**Alveolin domain containing intermediate filament IMC10 (TGGT1_230210), Toxoplasma gondii**

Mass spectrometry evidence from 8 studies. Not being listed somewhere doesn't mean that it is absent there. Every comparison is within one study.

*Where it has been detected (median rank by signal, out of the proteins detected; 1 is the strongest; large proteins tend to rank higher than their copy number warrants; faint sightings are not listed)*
tachyzoites [rank 150 of 4400 (3 studies, 140 to 230)]
cultured cells [rank 160 of 2600 (1 study)]

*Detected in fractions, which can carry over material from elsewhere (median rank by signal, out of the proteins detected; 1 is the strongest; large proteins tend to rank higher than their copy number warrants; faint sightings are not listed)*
tachyzoites, cytoskeleton [rank 75 of 980 (1 study)]

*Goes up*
cultured human cells; Toxoplasma gondii infection vs uninfected: quantified only in infected (n=6)

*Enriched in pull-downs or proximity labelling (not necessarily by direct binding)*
streptavidin pull-downs from Toxoplasma gondii RH tachyzoites grown in human fibroblasts; CGP-TurboID biotinylation vs parental strain without TurboID: quantified only in CGP-TurboID (n=3)
streptavidin pull-downs from Toxoplasma gondii RH tachyzoites grown in human fibroblasts; FRM1-TurboID biotinylation vs parental strain without TurboID: quantified only in FRM1-TurboID (n=3)
streptavidin pull-downs of biotinylated proteins from Toxoplasma gondii RH tachyzoites; TgTEP-TurboID vs wild type, 30 min biotin: 160-fold (n=3)